LRP1 Prolow-density lipoprotein receptor-related protein 1 in Homo sapiens (entries 1 to 268 of 1075)

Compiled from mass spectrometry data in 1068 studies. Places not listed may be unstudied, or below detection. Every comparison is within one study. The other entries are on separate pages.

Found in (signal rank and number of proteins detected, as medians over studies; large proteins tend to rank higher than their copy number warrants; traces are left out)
- osteoblasts [rank 17 of 7100 (1 study)]
- pleura [rank 24 of 5500 (1 study)]
- myospheres [rank 17 of 2500 (1 study)]
- mesangial cells [rank 32 of 6800 (1 study)]
- synovial membrane [rank 34 of 7000 (1 study)]
- HFFF2 cells [rank 38 of 6700 (1 study)]
- pericytes (Homo sapiens with Severe acute respiratory syndrome coronavirus 2) [rank 38 of 6500 (1 study)]
- Tig120 fibroblasts [rank 28 of 3500 (1 study)]
- iris [rank 26 of 2800 (1 study)]
- pericytes (Homo sapiens with Human immunodeficiency virus 1 with Severe acute respiratory syndrome coronavirus 2) [rank 43 of 6500 (1 study)]
- MRC-5 cells (Homo sapiens with Simian adenovirus Y25 with Severe acute respiratory syndrome coronavirus 2) [rank 42 of 5900 (1 study)]
- fibroblasts (Homo sapiens with Human betaherpesvirus 5) [rank 46 of 6900 (1 study)]
- fibroblasts (Homo sapiens with Murine respirovirus) [rank 53 of 7300 (1 study)]
- iPSC-derived cardioids [rank 42 of 4600 (1 study)]
- iPSC-derived neural cells [rank 69 of 8300 (1 study)]
- valve interstitial cells [rank 67 of 7600 (1 study)]
- pericytes [rank 64 of 6500 (1 study)]
- astrocytes (Homo sapiens with Human immunodeficiency virus 1 with Severe acute respiratory syndrome coronavirus 2) [rank 61 of 5600 (1 study)]
- iPSC-derived neuronal cells [rank 76 of 7600 (1 study)]
- nasal mucosa [rank 56 of 4000 (1 study)]
- astrocytes (Homo sapiens with Severe acute respiratory syndrome coronavirus 2) [rank 70 of 5600 (1 study)]
- HSMM-C3 cells [rank 73 of 4100 (1 study)]
- hepatic stellate cells [rank 93 of 6400 (1 study)]
- HCA2 fibroblasts [rank 53 of 2000 (1 study)]
- iPSC-derived astrocytes (Homo sapiens with JC polyomavirus) [rank 120 of 7600 (1 study)]
- osteosarcoma cells [rank 110 of 7100 (1 study)]
- foreskin fibroblasts [rank 75 of 3000 (3 studies, 25 to 480)]
- meningioma [rank 58 of 1600 (2 studies, 56 to 61)]
- SGBS preadipocytes [rank 78 of 2600 (1 study)]
- 3D bone model [rank 90 of 3300 (1 study)]
- proximal tubular epithelial cells [rank 120 of 6400 (1 study)]
- 1BR3-hTERT cells [rank 140 of 7400 (1 study)]
- differentiated neural progenitor cells [rank 130 of 5900 (1 study)]
- HFF cells infected with parasites (Toxoplasma gondii with Homo sapiens) [rank 110 of 4000 (1 study)]
- HFFF-TERT fibroblasts [rank 150 of 6900 (2 studies, 64 to 230)]
- embryoid bodies [rank 160 of 7200 (1 study)]
- HBLAK cells [rank 100 of 2400 (1 study)]
- cartilage chondrocytes [rank 120 of 3100 (1 study)]
- lentoid bodies [rank 200 of 8700 (1 study)]
- HFFF-TERT fibroblasts (Homo sapiens with Vaccinia virus) [rank 180 of 6900 (2 studies, 81 to 270)]
- A-498 cells [rank 180 of 7400 (1 study)]
- DKFZ-BT66 cells [rank 170 of 5700 (1 study)]
- stem cell-derived cardiomyocyte aggregates [rank 140 of 4000 (1 study)]
- retinal pigment epithelium [rank 190 of 7100 (1 study)]
- dermis [rank 110 of 2300 (3 studies, 37 to 360)]
- HFFF-TERT fibroblasts (Homo sapiens with Human betaherpesvirus 5) [rank 190 of 7000 (2 studies, 51 to 320)]
- meibomian gland carcinoma cells [rank 140 of 3800 (1 study)]
- HFFF2 cells (Homo sapiens with Human betaherpesvirus 5) [rank 200 of 6800 (1 study)]
- tumor [rank 190 of 6200 (1 study)]
- kidney tubular epithelial cells [rank 230 of 9200 (1 study)]
- coronary artery smooth muscle cells [rank 150 of 3600 (2 studies, 140 to 160)]
- bone marrow mesenchymal stem cells [rank 170 of 4000 (3 studies, 27 to 960)]
- craniopharyngioma [rank 170 of 3600 (1 study)]
- bone marrow stromal stem cells [rank 180 of 3700 (1 study)]
- placenta barrier model [rank 260 of 7000 (1 study)]
- brown adipocytes [rank 170 of 3100 (1 study)]
- adipocytes [rank 190 of 3700 (2 studies, 30 to 360)]
- cortical organoids [rank 240 of 4900 (4 studies, 73 to 1100)]
- LM2 cells [rank 290 of 7400 (1 study)]
- bone marrow mesenchymal stromal cells [rank 240 of 4800 (2 studies, 120 to 360)]
- dermal fibroblasts [rank 260 of 5300 (10 studies, middle half 220 to 360)]
- hepatic progenitor cells [rank 210 of 3400 (1 study)]
- hTERT RPE-1 cells [rank 310 of 7100 (3 studies, 46 to 1200)]
- prefrontal cortex [rank 340 of 8500 (1 study)]
- spinal cord [rank 110 of 820 (1 study)]
- skin fibroblasts [rank 240 of 3900 (10 studies, middle half 160 to 470)]
- subcutaneous adipose tissue [rank 220 of 3100 (4 studies, 180 to 890)]
- choroid plexus organoids [rank 320 of 6300 (1 study)]
- fibroblasts [rank 300 of 5700 (6 studies, 47 to 920)]
- bone marrow stromal cells [rank 220 of 2800 (2 studies, 170 to 260)]
- iPSC-derived retinal pigment epithelium [rank 360 of 7600 (1 study)]
- neuroblastoma cells [rank 120 of 800 (1 study)]
- hepatocyte-like cells [rank 240 of 3300 (1 study)]
- giant cell tumor of bone cells [rank 350 of 7000 (1 study)]
- pancreatic neuroendocrine neoplasm [rank 350 of 7000 (1 study)]
- HFFF-TERT fibroblasts (Homo sapiens with human cytomegalovirus) [rank 320 of 5800 (1 study)]
- HCCLM3 cells [rank 330 of 5800 (1 study)]
- mesenchymal stem cells [rank 300 of 4800 (4 studies, 28 to 770)]
- carotid atherosclerotic plaque [rank 240 of 3000 (2 studies, 56 to 420)]
- perirhinal cortex [rank 310 of 4900 (1 study)]
- UPMM2 cells [rank 240 of 3000 (1 study)]
- aortic smooth muscle cells [rank 320 of 5300 (1 study)]
- meninges [rank 240 of 2800 (2 studies, 170 to 300)]
- iPSC-derived midbrain progenitor cells [rank 380 of 6700 (1 study)]
- TIG-3 cells [rank 380 of 6700 (1 study)]
- dental pulp stem cells [rank 310 of 4400 (1 study)]
- CA1 region of hippocampus [rank 350 of 5300 (1 study)]
- Huh7 cells (Homo sapiens with SARS coronavirus) [rank 390 of 6500 (1 study)]
- WI-38 cells [rank 240 of 2500 (1 study)]
- BJ-5ta cells [rank 390 of 6400 (1 study)]
- visceral adipose tissue [rank 230 of 2300 (3 studies, 230 to 240)]
- UPMD2 cells [rank 280 of 3200 (1 study)]
- HFF-1 cells (Homo sapiens with Human betaherpesvirus 5) [rank 360 of 5100 (1 study)]
- infrarenal aorta [rank 240 of 2300 (1 study)]
- cancer-associated fibroblasts [rank 420 of 6700 (2 studies, 33 to 800)]
- synovial fibroblasts [rank 330 of 4100 (2 studies, 100 to 560)]
- outer annulus fibrosus [rank 200 of 1500 (1 study)]
- liver spheroids [rank 320 of 3700 (2 studies, 130 to 510)]
- pancreatic tumor [rank 390 of 5100 (4 studies, 180 to 710)]
- pancreatic tumor stroma [rank 240 of 1900 (1 study)]
- SK-N-SH cells (Homo sapiens with Severe acute respiratory syndrome coronavirus 2) [rank 380 of 4600 (1 study)]
- thoracic aorta [rank 460 of 6800 (1 study)]
- nucleus pulposus [rank 160 of 830 (1 study)]
- breast [rank 290 of 2600 (5 studies, 210 to 610)]
- entorhinal cortex [rank 400 of 4800 (1 study)]
- NP/inner annulus fibrosus [rank 180 of 990 (1 study)]
- muscle-tendon tissue [rank 320 of 3000 (1 study)]
- carotid artery [rank 270 of 2200 (1 study)]
- temporal artery [rank 380 of 4200 (1 study)]
- ARPE-19 cells [rank 480 of 6600 (2 studies, 41 to 920)]
- cardiac fibroblasts [rank 340 of 3200 (2 studies, 110 to 570)]
- sonicate fluid [rank 320 of 2700 (1 study)]
- cortex-derived Silk-Ovarioids [rank 150 of 580 (1 study)]
- kidney cortex [rank 480 of 6200 (1 study)]
- hippocampal graft (Homo sapiens with Mus musculus) [rank 540 of 7600 (1 study)]
- placental villi (Homo sapiens with Zika virus) [rank 350 of 3200 (1 study)]
- inner annulus fibrosus [rank 190 of 970 (1 study)]
- U-87 MG cells [rank 450 of 5200 (4 studies, 180 to 1200)]
- myoblasts [rank 330 of 2700 (2 studies, 260 to 390)]
- placental villi [rank 360 of 3200 (1 study)]
- RH36 cells [rank 420 of 4300 (1 study)]
- gingival fibroblasts (Homo sapiens with Human alphaherpesvirus 1) [rank 460 of 5200 (1 study)]
- medulla-derived Silk-Ovarioids [rank 160 of 580 (1 study)]
- mitral valve [rank 280 of 1900 (2 studies, 64 to 500)]
- cerebellar white matter [rank 200 of 890 (1 study)]
- stem cell-derived cerebral organoids [rank 500 of 5600 (1 study)]
- lymph node perfusate [rank 260 of 1500 (1 study)]
- testis [rank 510 of 5700 (1 study)]
- bile [rank 300 of 2000 (2 studies, 300 to 310)]
- fibroblasts (Homo sapiens with human cytomegalovirus) [rank 550 of 6600 (1 study)]
- UPMM3 cells [rank 390 of 3200 (1 study)]
- myoblasts (Homo sapiens with Zika virus) [rank 390 of 3300 (1 study)]
- AC16 cells (Homo sapiens with Severe acute respiratory syndrome coronavirus 2) [rank 450 of 4400 (1 study)]
- small airway [rank 360 of 2600 (1 study)]
- MRC-5 cells [rank 420 of 3500 (3 studies, 37 to 1200)]
- ovarian tumor [rank 610 of 7300 (3 studies, 590 to 1400)]
- glioblastoma tumor [rank 400 of 3100 (1 study)]
- skeletal muscle myotubes [rank 420 of 3400 (2 studies, 25 to 820)]
- HLE-B3 cells [rank 500 of 4600 (1 study)]
- Ewing sarcoma xenograft tumors (Homo sapiens with Mus musculus) [rank 550 of 5600 (1 study)]
- aortic valve [rank 460 of 3800 (1 study)]
- fibroblastic foci [rank 330 of 2000 (2 studies, 290 to 380)]
- kidney tubulointerstitium [rank 620 of 6800 (1 study)]
- tumor pericytes [rank 560 of 5600 (1 study)]
- subplate [rank 220 of 830 (1 study)]
- striatum [rank 220 of 840 (1 study)]
- midbrain organoids [rank 510 of 4400 (2 studies, 88 to 920)]
- medulloblastoma [rank 670 of 7700 (2 studies, 390 to 960)]
- cartilage [rank 190 of 620 (1 study)]
- epiretinal membrane [rank 270 of 1200 (1 study)]
- monocyte-derived macrophages [rank 500 of 3900 (10 studies, middle half 280 to 1800)]
- hepatocytes [rank 490 of 3500 (7 studies, 280 to 1900)]
- cerebral cortex [rank 560 of 4600 (6 studies, 190 to 1200)]
- RPE1 cells [rank 460 of 3000 (5 studies, 98 to 1000)]
- pancreatic stroma [rank 380 of 2000 (1 study)]
- premotor cortex [rank 520 of 3700 (1 study)]
- iPSC-derived astrocytes [rank 700 of 6800 (4 studies, 180 to 990)]
- SaOS-2 cells [rank 630 of 5400 (2 studies, 620 to 630)]
- astrocytes [rank 540 of 4000 (3 studies, 52 to 1100)]
- HPNE cells [rank 610 of 4900 (1 study)]
- induced hepatocytes [rank 660 of 5900 (1 study)]
- iPSC-derived macrophages [rank 590 of 4500 (4 studies, 330 to 990)]
- 1411H cells [rank 400 of 2100 (1 study)]
- macrophages [rank 530 of 3600 (2 studies, 150 to 910)]
- BT-549 cells [rank 680 of 5900 (4 studies, 230 to 2800)]
- enteroids [rank 710 of 6300 (1 study)]
- lung adenocarcinoma cells [rank 750 of 7100 (2 studies, 730 to 770)]
- Huh7 cells (Homo sapiens with MERS coronavirus) [rank 740 of 6900 (1 study)]
- BJ fibroblasts [rank 450 of 2500 (1 study)]
- myotubes [rank 450 of 2500 (3 studies, 290 to 710)]
- GSC456 glioblastoma stem cells [rank 750 of 7000 (1 study)]
- articular cartilage [rank 230 of 630 (3 studies, 200 to 850)]
- skin [rank 540 of 3600 (8 studies, middle half 340 to 570)]
- N/TERT-1 keratinocytes [rank 760 of 6900 (1 study)]
- ovarian carcinoma [rank 610 of 4400 (1 study)]
- right atrium [rank 670 of 5200 (2 studies, 380 to 960)]
- bile duct [rank 630 of 4600 (1 study)]
- embryonic stem cells [rank 790 of 7100 (6 studies, 260 to 3700)]
- articular chondrocytes [rank 590 of 4000 (2 studies, 420 to 760)]
- HFF-1 cells (Homo sapiens with Monkeypox virus) [rank 520 of 3000 (1 study)]
- ERα-CALUX cells [rank 650 of 4700 (1 study)]
- skull bone marrow [rank 640 of 4300 (1 study)]
- metastatic tumor [rank 440 of 2100 (1 study)]
- hippocampus [rank 630 of 4200 (3 studies, 350 to 1000)]
- Hs 578T cells [rank 730 of 5600 (2 studies, 130 to 1300)]
- uterosacral ligament [rank 290 of 870 (1 study)]
- DKFZ-BT40 cells [rank 740 of 5600 (1 study)]
- HFE145 cells [rank 490 of 2400 (1 study)]
- iPSC-derived cardiac cells [rank 840 of 6800 (1 study)]
- vertebra bone marrow [rank 760 of 5400 (1 study)]
- occipital artery [rank 660 of 4200 (1 study)]
- testicular peritubular cells [rank 520 of 2600 (2 studies, 300 to 740)]
- metastatic pancreatic ductal adenocarcinoma tumor [rank 860 of 7000 (1 study)]
- right atrial appendage [rank 660 of 3900 (1 study)]
- cerebrospinal fluid [rank 300 of 840 (22 studies, middle half 260 to 420)]
- brainstem organoids [rank 580 of 3000 (1 study)]
- lung [rank 600 of 3200 (10 studies, middle half 390 to 1100)]
- iPSC-derived podocytes [rank 620 of 3400 (1 study)]
- medial ganglionic eminence [rank 300 of 760 (1 study)]
- pluripotent stem cell-derived neurons [rank 680 of 4100 (1 study)]
- iPSC-derived skeletal muscle cells [rank 360 of 1200 (1 study)]
- 3D intestinal model [rank 350 of 1100 (1 study)]
- lateral ganglionic eminence [rank 300 of 770 (1 study)]
- medulloblastoma tumor [rank 990 of 8300 (1 study)]
- CHME3 cells [rank 670 of 3800 (1 study)]
- H4 cells [rank 780 of 5100 (1 study)]
- mature scar [rank 410 of 1400 (1 study)]
- iPSC-derived myoblasts [rank 830 of 5700 (1 study)]
- SNU-423 cells [rank 900 of 6600 (1 study)]
- HFF-1 cells [rank 760 of 4700 (4 studies, 220 to 1500)]
- adipose-derived stem cells [rank 620 of 3100 (1 study)]
- skull [rank 750 of 4200 (2 studies, 420 to 1100)]
- pancreatic duct-like organoids [rank 830 of 5200 (2 studies, 560 to 1100)]
- IMR-90 cells [rank 1000 of 7500 (1 study)]
- blood serum [rank 250 of 450 (3 studies, 200 to 300)]
- pelvis bone marrow [rank 870 of 5500 (1 study)]
- cerebral organoids [rank 890 of 5700 (8 studies, middle half 660 to 1300)]
- 92-1 cells [rank 640 of 2900 (1 study)]
- vitreous humor [rank 300 of 640 (3 studies, 85 to 430)]
- monocytes (Homo sapiens with Zika virus) [rank 640 of 2800 (1 study)]
- intestinal epithelial cell monolayers [rank 890 of 5500 (1 study)]
- SCC13 cells [rank 800 of 4400 (1 study)]
- urine [rank 400 of 1100 (7 studies, 300 to 1300)]
- trophectoderm stem cells [rank 660 of 3000 (1 study)]
- HEK293T cells (Homo sapiens with Human immunodeficiency virus 2) [rank 350 of 810 (1 study)]
- colon submucosa/wall [rank 670 of 3000 (1 study)]
- brain [rank 820 of 4500 (4 studies, 380 to 1200)]
- iPSC-derived endothelial cells [rank 1000 of 6700 (1 study)]
- olfactory mucosa [rank 710 of 3300 (1 study)]
- Ewing sarcoma cells [rank 1100 of 7300 (1 study)]
- mammary gland [rank 380 of 950 (1 study)]
- bone marrow-derived mesenchymal stromal cells [rank 320 of 650 (1 study)]
- olfactory neuroepithelial cells [rank 690 of 2900 (1 study)]
- neural stem cells [rank 1200 of 8400 (2 studies, 540 to 1800)]
- pancreatic β-like cell spheroids [rank 630 of 2400 (1 study)]
- D283 Med cells [rank 1300 of 9600 (1 study)]
- cancer cell lines [rank 1100 of 7300 (1 study)]
- Huh7 cells (Homo sapiens with Severe acute respiratory syndrome coronavirus 2) [rank 1000 of 5900 (2 studies, 740 to 1300)]
- colon mucosa [rank 810 of 3700 (4 studies, 500 to 1100)]
- left atrium [rank 960 of 5300 (1 study)]
- blood plasma [rank 340 of 670 (9 studies, middle half 310 to 400)]
- bone marrow mesenchymal progenitor cells [rank 790 of 3500 (1 study)]
- bronchoalveolar lavage fluid [rank 590 of 1900 (4 studies, 520 to 720)]
- kidney tubules [rank 950 of 5000 (1 study)]
- liver [rank 930 of 4700 (21 studies, middle half 490 to 1200)]
- NUGC-4 cells [rank 660 of 2300 (1 study)]
- aqueous humor [rank 430 of 940 (4 studies, 220 to 540)]
- pelvis [rank 1000 of 5400 (1 study)]
- U2OS cells [rank 1100 of 6400 (15 studies, middle half 420 to 2100)]
- oral squamous cell carcinoma tissue [rank 580 of 1700 (1 study)]
- induced pluripotent stem cells [rank 1200 of 7300 (18 studies, middle half 790 to 1600)]
- ovary [rank 850 of 3600 (2 studies, 810 to 890)]
- cytotrophoblast progenitor cells [rank 760 of 2900 (1 study)]
- lung alveoli [rank 590 of 1700 (1 study)]
- sural nerve [rank 440 of 920 (1 study)]
- anus [rank 730 of 2600 (1 study)]
- adrenal gland [rank 1200 of 6300 (3 studies, 910 to 1200)]
- NCI-H838 cells [rank 810 of 3100 (1 study)]
- iPSC-derived cortical neurons [rank 1100 of 5500 (2 studies, 80 to 2100)]
- CD4+CCR6+ T cells [rank 1000 of 5000 (1 study)]
- arterial media [rank 380 of 670 (1 study)]
- dental pulp [rank 440 of 870 (1 study)]
- spleen [rank 840 of 3200 (1 study)]
- lung tumor [rank 1000 of 4700 (5 studies, 50 to 1600)]
- SK-MEL-28 cells [rank 1600 of 11000 (1 study)]
- pancreatic tumor epithelium [rank 840 of 3200 (1 study)]
- trigeminal ganglion [rank 720 of 2300 (1 study)]
- mural thrombus [rank 630 of 1700 (1 study)]